Homo sapiens Kelch domain-containing protein 4 (KLHDC4) [Q8TBB5]

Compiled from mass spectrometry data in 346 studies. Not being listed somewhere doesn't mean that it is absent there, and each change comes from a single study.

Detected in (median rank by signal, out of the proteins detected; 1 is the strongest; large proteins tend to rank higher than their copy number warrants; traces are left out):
- myotubes [rank 620 of 4800 (1 study)]
- KM12SM cells [rank 1900 of 6700 (1 study)]
- LS180 cells [rank 2500 of 11000 (1 study)]
- D283 Med cells [rank 2400 of 9600 (1 study)]
- HCT-15 cells [rank 1900 of 5400 (1 study)]
- KM12C cells [rank 2300 of 6800 (1 study)]
- K029A cells [rank 2200 of 6300 (1 study)]
- Merkel cell carcinoma xenograft tumor (Homo sapiens with Mus musculus) [rank 3000 of 11000 (1 study)]
- OCI-Ly1 cells [rank 2600 of 7900 (1 study)]
- JeKo-1 cells [rank 2200 of 5500 (1 study)]
- embryoid bodies [rank 2900 of 9500 (1 study)]
- BLM cells [rank 2700 of 7700 (1 study)]
- RKO cells [rank 2600 of 6500 (6 studies, 1800 to 3200)]
- colorectal tumor [rank 3200 of 10000 (1 study)]
- OPM-2 cells [rank 2900 of 8100 (1 study)]
- HEK293A cells [rank 2100 of 4400 (1 study)]
- renal proximal tubular epithelial cells [rank 2900 of 7500 (1 study)]
- HCT116 cells [rank 2700 of 6700 (18 studies, middle half 2000 to 3400)]
- Caco-2 cells [rank 2800 of 6800 (3 studies, 1200 to 4500)]
- pancreatic cancer cells [rank 2800 of 7000 (2 studies, 1400 to 4200)]
- colon cancer cells [rank 2600 of 6100 (1 study)]
- lymphoma cell lines [rank 3200 of 9100 (1 study)]
- imBMEP-A cells [rank 2000 of 3500 (1 study)]
- hematopoietic stem cells [rank 2000 of 3500 (1 study)]
- stem cell-derived cerebral organoids [rank 2600 of 5600 (1 study)]
- renal proximal tubular epithelial cells (Homo sapiens with BK polyomavirus) [rank 3000 of 7500 (1 study)]
- MCF-7 cells [rank 2900 of 6900 (15 studies, middle half 2600 to 3300)]
- HEK293 Flp-In cells [rank 3200 of 8400 (1 study)]
- OV81.2 cells [rank 3000 of 7200 (1 study)]
- embryonic stem cells [rank 3400 of 9000 (3 studies, 2900 to 4400)]
- GSC456 glioblastoma stem cells [rank 3000 of 7000 (1 study)]
- SK-MEL-2 cells [rank 3000 of 6600 (1 study)]
- 2-cell embryo [rank 2900 of 6100 (1 study)]
- U2OS cells [rank 3100 of 6700 (7 studies, 2500 to 5000)]
- NCI-H1975 cells [rank 3300 of 7900 (1 study)]
- SCC61 cells [rank 2200 of 3300 (1 study)]
- AMO-1 cells [rank 2400 of 3900 (2 studies, 1600 to 3100)]
- KM12 cells [rank 3100 of 6700 (1 study)]
- H460 cells [rank 3100 of 6500 (1 study)]
- TEX cells [rank 3100 of 6800 (1 study)]
- SK-MEL-147 cells [rank 3400 of 8000 (1 study)]
- LS174T cells [rank 3000 of 6000 (1 study)]
- A431 cells [rank 3400 of 7900 (1 study)]
- Jurkat cells [rank 3300 of 7500 (9 studies, middle half 2600 to 3500)]
- skeletal muscle [rank 2800 of 5100 (1 study)]
- BE(2)-C cells [rank 3400 of 7400 (1 study)]
- 1321N1 cells [rank 4200 of 11000 (1 study)]
- OVCAR-8 cells [rank 3300 of 6600 (1 study)]
- NCI-H2030 cells [rank 3000 of 5600 (2 studies, 2900 to 3100)]
- AML cells [rank 3200 of 6200 (2 studies, 2500 to 3800)]
- Kasumi-1 cells [rank 2600 of 4200 (3 studies, 2100 to 3900)]
- U251 cells [rank 3300 of 6600 (2 studies, 2800 to 3800)]
- rectal cancer [rank 2600 of 4000 (1 study)]
- T cells [rank 2900 of 5300 (2 studies, 2400 to 3400)]
- hTERT RPE-1 cells [rank 3600 of 7800 (2 studies, 2700 to 4500)]
- A549-ACE2 cells [rank 3200 of 6300 (1 study)]
- A549 cells (Homo sapiens with Simian adenovirus Y25 with Severe acute respiratory syndrome coronavirus 2) [rank 3300 of 6400 (1 study)]
- cultured breast cell line [rank 3400 of 6900 (1 study)]
- A2780 cells [rank 3600 of 7600 (2 studies, 3300 to 3800)]
- KM12L4a cells [rank 3100 of 5600 (1 study)]
- K562 cells [rank 3400 of 7000 (15 studies, middle half 2700 to 3800)]
- KMS-34 cells [rank 2800 of 4700 (1 study)]
- HL-60 cells [rank 2600 of 3800 (1 study)]
- urothelial cells (Homo sapiens with BK polyomavirus) [rank 3700 of 7500 (1 study)]
- MCF10A cells [rank 3600 of 7300 (4 studies, 2200 to 4700)]
- cultured cancer cells [rank 3800 of 8300 (1 study)]
- THP-1 cells [rank 3300 of 6200 (4 studies, 1900 to 3700)]
- RC-K8 cells [rank 3800 of 7800 (1 study)]
- mammary epithelial and breast cancer cell lines [rank 2800 of 4300 (1 study)]
- A673 cells [rank 3400 of 6300 (1 study)]
- NCI-H1568 cells [rank 3600 of 7200 (1 study)]
- glioblastoma cells [rank 4000 of 8700 (2 studies, 2800 to 5100)]
- DLD-1 cells [rank 4100 of 9300 (2 studies, 3900 to 4300)]
- HAP1 cells [rank 3600 of 7100 (9 studies, middle half 3200 to 3900)]
- LM3 cells [rank 3100 of 5300 (1 study)]
- Calu-3 cells (Homo sapiens with Severe acute respiratory syndrome coronavirus 2) [rank 3700 of 7400 (3 studies, 3700 to 4900)]
- MOLM-13 cells [rank 3500 of 6600 (2 studies, 2400 to 4700)]
- urothelial cells [rank 3800 of 7500 (1 study)]
- tumor pericytes [rank 3300 of 5600 (1 study)]
- NALM-6 cells [rank 3900 of 8100 (1 study)]
- NCI-H660 cells [rank 4300 of 9500 (1 study)]
- MCF7 and T47D cells [rank 3800 of 7400 (1 study)]
- A549-ACE2 cells (Homo sapiens with Severe acute respiratory syndrome coronavirus 2) [rank 3300 of 5700 (2 studies, 3100 to 3600)]
- trophectoderm-like cells [rank 4100 of 8600 (1 study)]
- QBI-293 cells [rank 3700 of 7000 (1 study)]
- MDA-MB-468 cells [rank 3600 of 6700 (3 studies, 2600 to 4400)]
- Flp-In 293 cells [rank 3900 of 7700 (1 study)]
- neural progenitor cells [rank 3800 of 7500 (2 studies, 3800 to 3900)]
- MM.1S cells [rank 3700 of 6900 (2 studies, 2600 to 4700)]
- OCI-AML3 cells [rank 2900 of 4300 (1 study)]
- IMR-90 cells [rank 3800 of 7500 (1 study)]
- HUVEC-CS cells [rank 3400 of 5900 (1 study)]
- MDA-MB-231-LM2 cells [rank 3400 of 5600 (1 study)]
- HCCLM3 cells [rank 3400 of 5800 (1 study)]
- LNCaP cells [rank 3700 of 6700 (3 studies, 2400 to 4200)]
- Panc 10.05 cells [rank 3300 of 5500 (1 study)]
- cervical squamous cell carcinoma cells [rank 3600 of 6300 (1 study)]
- germinal vesicle oocytes [rank 3500 of 6000 (1 study)]
- BT-20 cells [rank 4100 of 8100 (1 study)]
- EGI-1 cells [rank 3500 of 5800 (1 study)]
- cancer cell lines [rank 3800 of 6900 (2 studies, 3300 to 4300)]
- BT-474 cells [rank 3600 of 6100 (3 studies, 3100 to 4900)]
- UM-UC-3 cells [rank 3300 of 5200 (1 study)]
- HEK293T cells [rank 3900 of 7200 (17 studies, middle half 3200 to 4300)]
- A549 cells [rank 3900 of 7300 (15 studies, middle half 3600 to 4400)]
- HMC3 cells [rank 4200 of 8200 (1 study)]
- induced pluripotent stem cells [rank 4100 of 7800 (11 studies, middle half 4000 to 4500)]
- SK-BR-3 cells [rank 3400 of 5600 (1 study)]
- A375 cells [rank 3800 of 6800 (7 studies, 3300 to 4300)]
- SK-N-BE(2) cells [rank 3800 of 6800 (2 studies, 3700 to 4000)]
- HaCaT cells [rank 4300 of 8400 (3 studies, 3600 to 5400)]
- SEM cells [rank 4200 of 8100 (1 study)]
- U937 cells [rank 3900 of 6800 (2 studies, 3500 to 4200)]
- foreskin fibroblasts [rank 4400 of 9000 (1 study)]
- prostate cancer cells [rank 4600 of 9600 (1 study)]
- HEK293 cells [rank 4000 of 7200 (24 studies, middle half 2700 to 4600)]
- induced neurons [rank 4200 of 8000 (2 studies)]
- ovarian clear cell carcinoma cells [rank 3700 of 6100 (1 study)]
- HaCaT cells (Homo sapiens with Human alphaherpesvirus 1) [rank 3600 of 5800 (1 study)]
- keratinocytes [rank 3300 of 4900 (1 study)]
- HT-29 cells [rank 4100 of 7500 (5 studies, 1300 to 4500)]
- SH-SY5Y cells [rank 4300 of 8400 (7 studies, 3600 to 5400)]
- PANC-1 cells [rank 4200 of 7800 (3 studies, 3700 to 5100)]
- MFM223 and MDA-MB-231 cells [rank 3900 of 6900 (1 study)]
- MEL202 R625G-DEG cells [rank 4200 of 7900 (1 study)]
- H1299 cells [rank 4100 of 7500 (2 studies, 3500 to 4700)]
- SUM159PT cells [rank 3600 of 5600 (1 study)]
- blastocyst [rank 3600 of 5800 (1 study)]
- SW1463 cells [rank 4400 of 8600 (1 study)]
- EA.hy926 cells [rank 4300 of 7900 (2 studies, 3900 to 4700)]
- SW480 cells [rank 4200 of 7400 (6 studies, 3000 to 5100)]
- Ramos cells [rank 3900 of 6600 (3 studies, 1400 to 4400)]
- T-REx-293 cells [rank 4100 of 7100 (2 studies, 3500 to 4600)]
- bone marrow plasma cells [rank 3700 of 5900 (1 study)]
- SNU-C5 cells (Homo sapiens with Escherichia coli) [rank 4700 of 9100 (1 study)]
- cerebral organoids [rank 3900 of 6500 (2 studies, 3700 to 4200)]
- SNU-C5 cells [rank 4400 of 8000 (1 study)]
- A-498 cells [rank 4200 of 7400 (1 study)]
- Caco-2 cells (Homo sapiens with Severe acute respiratory syndrome coronavirus 2) [rank 3600 of 5200 (3 studies, 2800 to 4500)]
- PC-3 cells [rank 4300 of 7600 (3 studies, 2900 to 5200)]
- HFFF-TERT fibroblasts (Homo sapiens with Human betaherpesvirus 5) [rank 4100 of 7000 (2 studies, 3600 to 4700)]
- MV4-11 cells [rank 4500 of 8400 (2 studies, 4300 to 4700)]
- LNCaP AI cells [rank 4100 of 6700 (1 study)]
- TIG-3 cells [rank 4100 of 6700 (1 study)]
- 22Rv1 cells [rank 4300 of 7300 (1 study)]
- TT cells [rank 4500 of 8100 (1 study)]
- SW620 cells [rank 4200 of 6800 (3 studies, 2700 to 4300)]
- A549-hACE2 cells (Homo sapiens with Severe acute respiratory syndrome coronavirus 2) [rank 4200 of 6700 (1 study)]
- LS1034 cells [rank 4500 of 7900 (1 study)]
- iPSC-derived cardiomyocytes [rank 4800 of 8600 (2 studies, 2000 to 7500)]
- CD8+ CAR-T cells [rank 4100 of 6400 (1 study)]
- NCI-H292 cells [rank 4000 of 6000 (1 study)]
- T-ALL cells [rank 4500 of 7500 (1 study)]
- OCI-AML5 cells [rank 4000 of 5900 (1 study)]
- A549-hACE2 cells [rank 4200 of 6700 (1 study)]
- A549 cells (Homo sapiens with Influenza A virus) [rank 4900 of 8800 (2 studies, 4000 to 5800)]
- H441 cells [rank 4500 of 7600 (1 study)]
- MIA PaCa-2 cells [rank 4900 of 8600 (1 study)]
- LPS141 cells [rank 4300 of 6600 (1 study)]
- T47D cells [rank 4000 of 5900 (3 studies, 2300 to 4100)]
- iPSC-derived astrocytes (Homo sapiens with JC polyomavirus) [rank 4600 of 7600 (1 study)]
- AC16 cells [rank 4200 of 6500 (2 studies, 4100 to 4400)]
- GP2d cells [rank 4200 of 6200 (1 study)]
- ARPE-19 cells [rank 4800 of 8300 (1 study)]
- 293T cells (Homo sapiens with Severe acute respiratory syndrome coronavirus 2) [rank 4600 of 7600 (1 study)]
- mesangial cells [rank 4400 of 6800 (1 study)]
- 293T cells [rank 4700 of 7600 (1 study)]
- Ishikawa cells [rank 4400 of 6800 (1 study)]
- melanoma cells [rank 4600 of 7400 (1 study)]
- LP-1 cells [rank 4900 of 8100 (1 study)]
- Huh7 cells [rank 4800 of 7900 (6 studies, 2400 to 5100)]
- CD4+ T cells [rank 4800 of 7700 (2 studies, 4600 to 5000)]
- MEG-01 cells [rank 4700 of 7400 (1 study)]
- U-87 MG cells [rank 4800 of 7900 (2 studies, 4200 to 5400)]
- U1 cells (Homo sapiens with Human immunodeficiency virus 1) [rank 4400 of 6400 (1 study)]
- patient-derived tumoroids [rank 4400 of 6600 (1 study)]
- HT-1080 cells [rank 5100 of 8500 (2 studies, 4600 to 5600)]
- colon organoids [rank 4800 of 7500 (1 study)]
- umbilical vein endothelial cells [rank 4500 of 6500 (1 study)]
- kidney tubular epithelial cells [rank 5400 of 9200 (1 study)]
- Flp-In T-REx 293 cells [rank 5100 of 8300 (1 study)]
- dermal fibroblasts [rank 4800 of 7500 (2 studies, 4000 to 5700)]
- hESC-derived organoids [rank 4800 of 7200 (1 study)]
- Huh7 cells (Homo sapiens with Severe acute respiratory syndrome coronavirus 2) [rank 4900 of 7600 (1 study)]
- HepG2 cells [rank 5000 of 7800 (7 studies, 3600 to 5400)]
- OV231 cells [rank 4800 of 7200 (1 study)]
- JJN-3 cells [rank 5300 of 8400 (1 study)]
- giant cell tumor of bone cells [rank 4800 of 7000 (1 study)]
- iPSC-derived dopaminergic neurons [rank 5400 of 8800 (1 study)]
- BT-549 cells [rank 4800 of 7000 (1 study)]
- NCI-H929 cells [rank 5400 of 8500 (1 study)]
- placenta barrier model [rank 5000 of 7200 (1 study)]
- LM2 cells [rank 5000 of 7400 (1 study)]
- prostate cancer organoids [rank 4900 of 7100 (1 study)]
- iPSC-derived neurons [rank 5400 of 8100 (2 studies, 5300 to 5400)]
- HMy2.C1R cells [rank 5300 of 7700 (1 study)]
- lentoid bodies [rank 5600 of 8700 (1 study)]
- SK-MEL-28 cells [rank 6400 of 11000 (1 study)]
- MDA-MB-231 cells [rank 6000 of 9300 (5 studies, 3600 to 6300)]
- glioma stem cells [rank 5900 of 8500 (2 studies, 4900 to 6900)]
- lung endothelial cells [rank 6000 of 8500 (1 study)]

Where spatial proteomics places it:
- cytosol [NCI-H1568 cells, SGBS preadipocytes]
- nucleus [U2OS cells]
- nucleus/chromatin [U2OS cells]

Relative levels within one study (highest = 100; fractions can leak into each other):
- HCC1954 cells 100, MCF7 cells 91, LCC2 cells 85, HCC70 cells 61, down to SK-BR-3 cells 46
- MCF7 cells 100, SUM149PT cells 86, BT-20 cells 83, T47D cells 74, down to MDA-MB-157 cells 40
- RKO cells 100, induced pluripotent stem cells 61, HT-29 cells 57
- SK-MEL-1 cells 100, A375 cells 76, SH-4 cells 48, RPMI-7951 cells 36, down to G-361 cells 27
- TANOUE cells 100, Jurkat cells 85, A3 cells 80, CCRF-CEM cells 72, down to MHH-CALL-2 cells 15
- TT cells 100, COR-L24 cells 13, SU.86.86 cells 11, KYSE-270 cells 10
- Jurkat cells 100, HEK293T cells 47, CAL-33 cells 32, SK-N-AS cells 17
- HCT116 cells 100, HEK293T cells 52, U2OS cells 45, RPE1 cells 43
- HuH-1 cells 100, PH5CH hepatocytes 75, HLF cells 53, HuH-6 cells 40, down to SNU-387 cells 6
- Jurkat cells 100, NCI-H2030 cells 71, MCF7 cells 69, BLM cells 59, down to LPS141 cells 37
- HuH-1 cells 100, PH5CH cells 74, PH5CH-LTm cells 58, PH5CM-LTb1 cells 53, down to SNU-387 cells 6
- fractions of HEK293T cells: whole 100, microsomes 73, REEP5-positive ER membrane vesicles 35

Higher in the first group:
- human ASC/TERT1 adipose-derived mesenchymal stem cells carrying an empty vector | osteogenic induction for 14 days vs growth medium (day 0), mock control cells | 1.7x (n=3)
- primary B cells isolated from human peripheral blood and cultured | EBV infection (2 days) vs uninfected | 1.4x (n=3)
- primary B cells isolated from human peripheral blood and cultured | EBV infection (4 days) vs uninfected | 2.1x (n=3)
- primary B cells isolated from human peripheral blood and cultured | EBV infection (7 days) vs uninfected | 1.9x (n=3)
- primary B cells isolated from human peripheral blood and cultured | EBV infection (14 days) vs uninfected | 1.7x (n=3)
- primary B cells isolated from human peripheral blood and cultured | EBV infection (28 days) vs uninfected | 2x (n=3)
- human Calu-3 cells | SARS-CoV-2 infection (24 h) vs mock | 1.4x (n=3)
- cultured human cells (FamC set) | Torin plus CK2 inhibitor vs Torin alone | 1.3x (n=4)
- day-12 induced neurons derived from human H9 embryonic stem cells | ATG12 knockout vs wild type | 1.4x (n=3)
- human induced pluripotent stem cells 201B7 vs human dermal fibroblasts HDF1388 in culture | iPSC 201B7 vs parental dermal fibroblasts | 1.9x (n=3)
- human induced pluripotent stem cells differentiated into keratinocytes in culture | passage 0 vs day 17 of differentiation | 1.8x (n=5)
- human K029A melanoma cells | chronic BRAF-inhibitor resistant vs parental, both DMSO-treated | 1.8x (n=3)
- human MDA-MB-231 triple-negative breast cancer cells | cisplatin-resistant vs cisplatin-sensitive | quantified only in cisplatin resistant (n=3)
- human MDA-MB-231 triple-negative breast cancer cells | TR-57 (150 nM, 48 h) vs DMSO vehicle | 1.5x (n=11)
- human RPE1 cells arrested in G1 with palbociclib | enlarged cells vs contact-inhibited cells, both in palbociclib for 6 days | 1.4x (n=3)
- in vitro differentiated human SGBS adipocytes | 10 µM TCBPA vs DMSO (8 days) | 1.5x (n=4)
- human THP-1 cells | Semliki Forest virus infection vs mock | 1.6x (n=4)
- human UM-Chor1 chordoma cells expressing Cas9 | TBXT-inhibiting DARPin D4 vs control DARPin E3_5, both with non-targeting sgRNA | 1.9x (n=3)
- human UM-Chor1 chordoma cells expressing Cas9 | TBXT-inhibiting DARPin D4 vs control DARPin E3_5, both with IGFBP3 knockout | 1.5x (n=3)

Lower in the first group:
- human 22Rv1 prostate cancer cells vs human RWPE-1 benign prostate epithelial cells | 22Rv1 prostate cancer cells vs benign RWPE-1 cells, both in MEM | 1.6x (n=3)
- human A549 cells | PR8 wild-type influenza A virus infection vs mock | 1.6x (n=6)
- 10-week cortical organoids differentiated from human induced pluripotent stem cells vs human induced pluripotent stem cells (UCLiOO017-A-1 line) | cortical organoids (IDMA medium) vs undifferentiated iPSCs | 5.2x (n=3)
- 10-week cortical organoids differentiated from human induced pluripotent stem cells vs human induced pluripotent stem cells (UCLiOO017-A-1 line) | cortical organoids (BrainPhys medium) vs undifferentiated iPSCs | 5x (n=3)
- embryoid bodies differentiated from human hi12 iPSCs vs human hi12 induced pluripotent stem cells | embryoid bodies vs iPSCs | 1.5x (n=3)
- patient-derived GNS166 glioma stem cells cultured as adherent neural stem cell cultures | 5 µM FRB44 vs untreated | 1.6x (n=4)
- patient-derived GNS166 glioma stem cells cultured as adherent neural stem cell cultures | 5 µM FRB56 vs untreated | 1.8x (n=4)
- human GSC456 glioblastoma stem cells | YRDC knockdown vs control knockdown, both in high threonine medium | 1.3x (n=4)
- human HCT116 cells | indisulam (24 h) vs DMSO | 1.6x (n=6)
- human HEK293T cells | chronic heat stress 39 °C for 1 day vs 37 °C, Hsp90α knockout | 1.8x (n=3)
- human HEK293T cells | chronic heat stress 39 °C for 1 day vs 37 °C, Hsp90β knockout | 2x (n=3)
- human HEK293T cells | chronic heat stress 39 °C for 4 days vs 37 °C, Hsp90β knockout | 1.9x (n=3)
- human HT-1080 cells | PSTK knockout vs wild type | 1.8x (n=5)
- human HT29 colorectal cancer cells | PHD2 and GSTP1 double knockout vs control | 1.7x (n=3)
- induced hepatocytes differentiated from human iPSCs in culture vs human induced pluripotent stem cells | induced hepatocytes vs iPSCs, both control | 1.9x (n=5)
- H9 human embryonic stem cells differentiating into induced neurons by NGN2 induction | day 1 vs day 0 of neuronal differentiation | 1.7x (n=2)
- H9 human embryonic stem cells differentiating into induced neurons by NGN2 induction | day 2 vs day 0 of neuronal differentiation | 2.1x (n=2)
- H9 human embryonic stem cells differentiating into induced neurons by NGN2 induction | day 4 vs day 0 of neuronal differentiation | 2x (n=2)
- H9 human embryonic stem cells differentiating into induced neurons by NGN2 induction | day 6 vs day 0 of neuronal differentiation | 2x (n=2); this study has 3 more such comparisons
- human iPSC-derived cells carrying doxycycline-inducible NGN2, cultured feeder-free | day 7 of neuronal induction vs undifferentiated iPSCs | 1.6x (n=3)
- human iPSC-derived cells carrying doxycycline-inducible NGN2, cultured feeder-free | day 14 of neuronal induction vs undifferentiated iPSCs | 1.6x (n=3)
- human iPSC-derived cardiomyocytes | day 60 vs day 5 of maturation, cTnC D65A mutant | 2.5x (n=3)
- human induced pluripotent stem cells differentiated into keratinocytes in culture | day 17 of differentiation vs day 0 | 4x (n=5)
- human KOLF2.1J iPSCs differentiated into neurons in culture | day 7 of neuronal differentiation vs undifferentiated iPSCs | 2.1x (n=5)
- human KOLF2.1J iPSCs differentiated into neurons in culture | day 10 of neuronal differentiation vs undifferentiated iPSCs | 2.2x (n=5)
- human KOLF2.1J iPSCs differentiated into neurons in culture | day 14 of neuronal differentiation vs undifferentiated iPSCs | 3.1x (n=5)
- human KOLF2.1J iPSCs differentiated into neurons in culture | day 21 of neuronal differentiation vs undifferentiated iPSCs | 4.3x (n=5)
- human KOLF2.1J iPSCs differentiated into neurons in culture | day 28 of neuronal differentiation vs undifferentiated iPSCs | 2.8x (n=5)
- human NGN3-inducible iPSC-derived neurons (NGN3m line) differentiated in culture | day 5 vs day 0 of doxycycline-induced NGN3 differentiation | 2.2x (n=3)
- human NGN3-inducible iPSC-derived neurons (NGN3m line) differentiated in culture | day 5 vs day 3 of doxycycline-induced NGN3 differentiation | 1.6x (n=3)
- human Ff-I01 iPSCs differentiated into hepatocyte-like cells in 2D culture | day 4 of differentiation vs day 0 iPSCs | 1.5x (n=2)
- human Ff-I01 iPSCs differentiated into hepatocyte-like cells in 2D culture | day 7 of differentiation vs day 0 iPSCs | 2.6x (n=3)
- human Ff-I01 iPSCs differentiated into hepatocyte-like cells in 2D culture | day 9 of differentiation vs day 0 iPSCs | 2.7x (n=3)
- human Ff-I01 iPSCs differentiated into hepatocyte-like cells in 2D culture | day 11 of differentiation vs day 0 iPSCs | 2.8x (n=3); this study has 3 more such comparisons
- human LUHMES cells differentiated towards neurons in culture | day 15 of differentiation vs day 0, wild type | 4.2x (n=3)
- human MCF7 breast cancer cells | long-term estrogen-deprived (LTED) vs parental, both serum-starved and unstimulated | 1.6x (n=3)
- human MCF7 breast cancer cells | long-term estrogen-deprived (LTED) cells in their own estrogen-free medium vs parental cells in normal medium | 1.5x (n=3)
- human MCF7 breast cancer cells | long-term estrogen deprivation vs parental regular medium | 1.5x (n=3)
- human MiaPaCa-2 pancreatic cancer cells | WEHI-092 (10 µM, 24 h) vs DMSO | 1.6x (n=5)
- human high-grade serous ovarian cancer cells | MEK inhibitor (72 h) vs DMSO | quantified only in DMSO (n=3)
- human PaTu-8902 pancreatic cancer cells | 5 uM brequinar (24 h) vs DMSO | 1.4x (n=3)
- human PaTu-8902 pancreatic cancer cells | 500 nM brequinar (7 days) vs DMSO | 2.7x (n=3)
- human PaTu-8902 pancreatic cancer cells | 5 uM brequinar (7 days) vs DMSO | 3.7x (n=3)
- human ReNcell neural stem cells differentiated into neurons | day 8 vs day 0 of neuronal induction, 2D culture | 1.4x (n=2)
- human ReNcell neural stem cells differentiated into neurons | day 18 vs day 0 of neuronal induction, 2D culture | 1.4x (n=2)
- human pluripotent stem cells differentiating into cerebral organoids | 8 days vs 0 min of differentiation | 1.3x (n=4)

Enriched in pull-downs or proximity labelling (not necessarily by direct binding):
- streptavidin pull-downs of biotinylated proteins from human HEK293T cells transiently expressing APEX2 fusion proteins | GPER1-APEX2 proximity labelling vs APEX2-NES control | 4.9x (n=3)
- streptavidin pull-downs of biotinylated proteins from human HEK293T cells transiently expressing APEX2 fusion proteins | GPER1-APEX2 with estradiol vs APEX2-NES control | 5x (n=3)

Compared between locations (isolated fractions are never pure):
- Homo sapiens CD4+ T cells | nucleus vs cytosol, resting cells | 2.6x lower (n=3)
- Homo sapiens CD4+ T cells | membrane/organelle fraction vs cytosol, resting cells | 1.8x lower (n=3)
- Homo sapiens | foreskin fibroblasts vs H9 embryonic stem cells | 1.5x lower (n=3)
- Homo sapiens | HCT116 vs HCT15 cells, both with BSA vehicle | 1.8x higher (n=6)
- human HEK293T cells expressing cleavable epitope-tagged REEP5 | microsomes vs cell lysate | 1.3x lower (n=3)
- Homo sapiens | HepG2 cells vs PH5CH hepatocytes | 1.9x lower (n=3)
- Homo sapiens | RKO cells vs iPSCs | 1.6x higher (n=3)

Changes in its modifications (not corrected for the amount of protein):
- S413 phosphorylation (Q8TBB5): human OVCAR5 ovarian cancer cells | cisplatin for 24 h vs untreated, V5-CT45 cells | 1.9x higher (n=4)
- S413 phosphorylation (Q8TBB5): human retinal pigment epithelial cells | USP7 inhibitor (4 h) vs untreated | 2x lower (n=2)
- S413 and/or S418 phosphorylation (Q8TBB5): differentiated human SGBS adipocytes at day 12 | 2 µM rosiglitazone vs solvent control | 1.7x higher (n=4)
- S418 phosphorylation (Q8TBB5): human retinal pigment epithelial cells | USP7 inhibitor (4 h) vs untreated | 2.6x lower (n=2)